Mus musculus Nans, N-acetylneuraminate-9-phosphate synthase [Q99J77] (entries 1 to 207 of 415)

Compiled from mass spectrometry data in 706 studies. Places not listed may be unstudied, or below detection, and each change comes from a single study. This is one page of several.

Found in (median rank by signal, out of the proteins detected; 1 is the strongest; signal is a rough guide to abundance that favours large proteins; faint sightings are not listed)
  large intestine  #38 of 7300 (1 study)
  sublingual gland  #70 of 3900 (1 study)
  distal colon  #120 of 6000 (1 study)
  colonic mucus  #110 of 1500 (1 study)
  submandibular gland  #170 of 3900 (1 study)
  proximal colon  #240 of 5900 (1 study)
  colon secretory progenitor cells  #100 of 1100 (1 study)
  Paneth cells (Mus musculus with Salmonella enterica)  #210 of 4600 (1 study)
  mast cells  #260 of 6600 (1 study)
  intestinal epithelial cells  #270 of 7300 (1 study)
  colon enterocytes  #130 of 1500 (1 study)
  colon  #190 of 3300 (12 studies, middle half 120 to 250)
  Paneth cells  #240 of 4600 (1 study)
  lacrimal gland  #140 of 1500 (1 study)
  colon contents  #22 of 32 (1 study)
  colon epithelial cells  #290 of 4700 (5 studies, 270 to 700)
  small intestine  #340 of 6000 (2 studies, 200 to 470)
  E0771 cells  #340 of 6000 (1 study)
  γδT17 cells  #360 of 6100 (1 study)
  N9 microglia  #380 of 6300 (1 study)
  pancreas  #340 of 4800 (4 studies, 270 to 360)
  colon absorptive progenitor cells  #200 of 1600 (1 study)
  cecum  #330 of 4200 (1 study)
  peritoneal macrophages  #430 of 6800 (1 study)
  cortical astrocytes  #430 of 6500 (1 study)
  IMG microglial cells  #470 of 7700 (2 studies, 430 to 510)
  natural killer cells  #380 of 4600 (2 studies, 310 to 440)
  Hepa 1-6 cells  #450 of 6100 (2 studies, 420 to 470)
  colon tuft cells  #160 of 830 (1 study)
  pancreatic islets  #440 of 5700 (6 studies, 110 to 730)
  spleen T cells  #370 of 3300 (1 study)
  peritoneal mast cells  #440 of 4700 (1 study)
  spermatocytes  #540 of 7000 (1 study)
  muscle stem cells  #540 of 6900 (1 study)
  CD4+ T cells  #510 of 6100 (9 studies, middle half 470 to 840)
  nucleus pulposus  #430 of 4300 (1 study)
  intestinal crypts  #420 of 4100 (1 study)
  thymus  #610 of 7800 (3 studies, 610 to 740)
  T cells  #490 of 5100 (4 studies, 330 to 670)
  prostate  #390 of 3100 (2 studies, 350 to 430)
  CD8+ T cells  #570 of 6500 (15 studies, middle half 510 to 840)
  colon crypt stem cells  #280 of 1600 (1 study)
  AML cells  #530 of 5600 (1 study)
  blood progenitor cells  #650 of 8300 (1 study)
  liver sinusoidal endothelial cells  #590 of 6500 (1 study)
  spermatogonia  #570 of 5900 (2 studies, 510 to 620)
  peritoneal exudate cells  #510 of 4700 (1 study)
  marginal zone B cells  #520 of 4900 (1 study)
  splenic marginal zone B cells  #530 of 4900 (1 study)
  naive CD8+ T cells  #520 of 4700 (2 studies, 440 to 610)
  cancer-associated fibroblasts  #570 of 5500 (1 study)
  tear fluid  #280 of 1300 (2 studies, 150 to 420)
  pericytes  #560 of 5000 (1 study)
  B cells  #620 of 6000 (3 studies, 330 to 950)
  lineage-negative bone marrow cells  #500 of 4000 (1 study)
  C2C12 cells  #630 of 6100 (2 studies, 550 to 700)
  seminal vesicle  #190 of 560 (1 study)
  bone marrow monocytes  #540 of 4100 (1 study)
  spleen  #660 of 6100 (13 studies, middle half 500 to 890)
  small cell lung cancer cells  #660 of 5700 (1 study)
  splenic CD4+ T cells  #360 of 1700 (1 study)
  ovary  #730 of 6900 (2 studies, 290 to 1200)
  colon epithelium (Mus musculus with Citrobacter rodentium)  #710 of 6300 (1 study)
  cultured microglia  #750 of 7000 (1 study)
  oocytes and preimplantation embryos  #460 of 2600 (1 study)
  MutuDC cells  #740 of 6400 (1 study)
  mini-oocytes  #720 of 6000 (1 study)
  tenocytes  #730 of 6200 (1 study)
  full-grown oocytes  #530 of 3200 (2 studies, 470 to 580)
  GT1-7 cells  #580 of 3700 (1 study)
  immortalized bone marrow-derived macrophages  #630 of 4400 (5 studies, 500 to 970)
  gonadal adipose tissue  #760 of 6400 (1 study)
  preMegE bone marrow progenitors  #620 of 4200 (1 study)
  lung fibroblasts  #810 of 7100 (1 study)
  MII oocytes  #690 of 5200 (3 studies, 520 to 950)
  NSC-34 cells  #770 of 6300 (1 study)
  late 2-cell embryo  #700 of 5200 (2 studies, 590 to 810)
  mammary tumor cells  #510 of 2800 (2 studies, 380 to 640)
  cardiac outflow tract  #770 of 6200 (1 study)
  jejunum  #730 of 5400 (3 studies, 450 to 3400)
  Hoxb8-derived macrophages  #710 of 5100 (2 studies, 640 to 780)
  stomach  #870 of 7700 (3 studies, 580 to 1200)
  spinal cord macrophages  #920 of 8400 (1 study)
  LLC cells  #740 of 5500 (1 study)
  bone marrow-derived dendritic cells  #540 of 2900 (2 studies, 390 to 690)
  lymph node T cells  #850 of 7000 (1 study)
  skin fibroblasts  #750 of 5400 (1 study)
  liver endothelial cells  #660 of 4100 (1 study)
  feces (microbial community with Mus musculus)  #180 of 310 (1 study)
  late 1-cell embryo  #750 of 5200 (2 studies, 660 to 840)
  preosteoclasts  #770 of 5600 (1 study)
  germinal vesicle oocytes  #640 of 3800 (2 studies, 270 to 1000)
  embryonic cerebral cortex  #820 of 6200 (2 studies, 760 to 880)
  RAW264.7 cells  #730 of 4900 (5 studies, 510 to 1100)
  cytotoxic T cells  #850 of 6600 (5 studies, 640 to 920)
  lung adenocarcinoma cells  #790 of 5500 (1 study)
  LSK hematopoietic stem and progenitor cells  #420 of 1500 (1 study)
  lung tumor  #760 of 5000 (2 studies, 650 to 860)
  Th2 cells  #910 of 7200 (2 studies, 700 to 1100)
  bone marrow  #720 of 4400 (4 studies, 260 to 1200)
  induced regulatory T cells  #670 of 3800 (1 study)
  Ba/F3 cells  #760 of 4900 (3 studies, 680 to 770)
  hematopoietic progenitor cells  #890 of 6600 (1 study)
  preCFU-E bone marrow progenitors  #730 of 4400 (1 study)
  microglia  #880 of 6300 (7 studies, 770 to 1900)
  activated B cells  #980 of 7800 (2 studies, 800 to 1200)
  paw skin  #920 of 6900 (2 studies, 890 to 960)
  Th17 cells  #760 of 4600 (2 studies, 690 to 820)
  T-cell blasts  #720 of 4100 (1 study)
  Hoxb8 progenitor cells  #770 of 4800 (1 study)
  calvarial osteoblasts  #790 of 4800 (1 study)
  Hoxb8-FL cells  #580 of 2600 (1 study)
  hepatoma cells  #1100 of 8600 (1 study)
  Renca cells  #350 of 920 (1 study)
  spleen B cells  #890 of 5900 (2 studies)
  gonadal white adipocytes  #1000 of 7600 (1 study)
  ileum  #720 of 3800 (2 studies, 640 to 800)
  epididymal white adipose tissue  #820 of 4800 (5 studies, 700 to 1700)
  intestine  #920 of 6000 (4 studies, 760 to 1400)
  pre-B cells  #660 of 3000 (2 studies, 580 to 750)
  pluripotent stem cells  #1000 of 7000 (1 study)
  spinal cord stem cell cultures  #860 of 4900 (1 study)
  neuroblastoma tumor  #1100 of 8200 (2 studies, 980 to 1300)
  pancreatic epithelial cells  #910 of 5400 (1 study)
  visceral adipose tissue  #990 of 6300 (2 studies, 560 to 1400)
  MIN6 cells  #940 of 5600 (2 studies, 300 to 1600)
  cortical thymic epithelial cells  #680 of 2900 (1 study)
  hematopoietic stem cells  #890 of 5100 (2 studies, 830 to 950)
  macrophages  #930 of 5500 (2 studies, 640 to 1200)
  intestinal dendritic cells  #300 of 580 (1 study)
  alveolar macrophages  #800 of 4000 (1 study)
  primary neurons  #1200 of 9200 (1 study)
  sciatic nerve  #1000 of 6400 (5 studies, 720 to 1200)
  small intestine epithelium  #830 of 4200 (2 studies, 460 to 1200)
  bone marrow-derived macrophages  #760 of 3600 (13 studies, middle half 700 to 1100)
  CGR8 cells  #980 of 6000 (1 study)
  bone marrow neutrophils  #810 of 4000 (3 studies, 530 to 1200)
  bone marrow-derived dendritic cells (Mus musculus with Murine coronavirus)  #650 of 2600 (1 study)
  fibroblasts  #1000 of 6400 (2 studies, 970 to 1100)
  lung neutrophils  #850 of 4000 (2 studies, 460 to 1200)
  NIH-3T3 cells  #880 of 4300 (9 studies, middle half 830 to 1200)
  CLU177 cells  #870 of 4100 (1 study)
  forearm bone  #1100 of 6400 (1 study)
  podocytes  #1000 of 5500 (2 studies, 680 to 1300)
  BV-2 cells  #1100 of 6000 (5 studies, 630 to 2100)
  femur  #830 of 3700 (2 studies, 480 to 1200)
  synovial fluid  #610 of 2000 (1 study)
  splenic red pulp macrophages  #1100 of 6400 (1 study)
  B16-F10 cells  #1200 of 7400 (1 study)
  intestinal organoids  #830 of 3600 (2 studies, 600 to 1100)
  monocytic MDSCs  #600 of 1900 (1 study)
  retinal progenitor cells  #960 of 4700 (1 study)
  bone marrow pro/pre-B cells  #900 of 4200 (1 study)
  oocytes  #740 of 2800 (6 studies, 540 to 1200)
  embryonic fibroblasts  #960 of 4700 (24 studies, middle half 890 to 1300)
  BMA3.1A7 cells  #1100 of 5500 (1 study)
  dorsal root ganglion macrophages  #610 of 1900 (1 study)
  B16 cells  #1100 of 5600 (1 study)
  blood myeloid cells  #1100 of 6000 (1 study)
  peripheral nerve  #780 of 2900 (1 study)
  LM3 cells  #1100 of 5800 (1 study)
  reprogrammed hepatocytes  #900 of 3800 (1 study)
  diaphragm  #1100 of 6100 (1 study)
  glomeruli  #1400 of 9700 (1 study)
  embryo  #1100 of 5400 (2 studies, 880 to 1300)
  head  #1100 of 5800 (1 study)
  lung  #1100 of 5400 (20 studies, middle half 970 to 1400)
  rectus femoris muscle  #770 of 2700 (1 study)
  bone marrow inflammatory monocytes  #1200 of 6700 (1 study)
  pelvis  #1200 of 6100 (1 study)
  MH22a cells  #1200 of 6300 (1 study)
  activated T cells  #720 of 2300 (1 study)
  cortical cultures (Mus musculus with Human alphaherpesvirus 1)  #970 of 4100 (1 study)
  blood basophils  #930 of 3700 (1 study)
  cochlea  #550 of 1300 (1 study)
  muscle  #920 of 3500 (2 studies, 830 to 1000)
  Hoxb8-derived neutrophils  #970 of 3900 (1 study)
  gastruloids  #1100 of 5000 (1 study)
  3T3-L1 adipocytes  #860 of 3000 (1 study)
  neural progenitor cells  #1100 of 4600 (2 studies, 510 to 1700)
  bronchoalveolar lavage fluid  #700 of 1900 (2 studies, 690 to 720)
  AML12 cells  #1000 of 4100 (3 studies, 700 to 1300)
  embryonic stem cells  #1200 of 5000 (25 studies, middle half 1000 to 1300)
  2-cell embryo  #710 of 1800 (2 studies, 460 to 960)
  NCU10K cells  #980 of 3600 (1 study)
  neocortex  #1200 of 5100 (1 study)
  glomerulus  #1200 of 5300 (2 studies, 1100 to 1300)
  anterior presomitic mesoderm  #1400 of 7500 (1 study)
  nucleus accumbens  #990 of 3500 (2 studies, 920 to 1100)
  C2C12 myoblasts  #700 of 1700 (1 study)
  somites  #1500 of 7500 (1 study)
  reticulocytes  #760 of 2000 (1 study)
  Pfa1 cells  #1100 of 4100 (1 study)
  thoracic aorta  #1500 of 7900 (1 study)
  gastrocnemius muscle  #1100 of 3800 (4 studies, 280 to 1600)
  subcutaneous adipose tissue  #1400 of 6200 (2 studies, 1000 to 1700)
  J774A.1 cells  #1400 of 5900 (1 study)
  8-cell embryo  #770 of 1900 (4 studies, 530 to 970)
  posterior presomitic mesoderm  #1500 of 7400 (1 study)
  1-cell embryo  #800 of 2000 (2 studies, 530 to 1100)
  cortical cultures  #1200 of 4200 (1 study)
  calvaria  #1200 of 4600 (1 study)
  RAW264.7 cells (Mus musculus with Streptococcus suis)  #960 of 2800 (1 study)
  primary myoblasts  #1300 of 5000 (2 studies, 960 to 1600)
  CT26 cells  #830 of 2100 (1 study)
  brainstem  #1300 of 5000 (2 studies, 1100 to 1500)
  blastocyst  #1200 of 4400 (3 studies, 520 to 1500)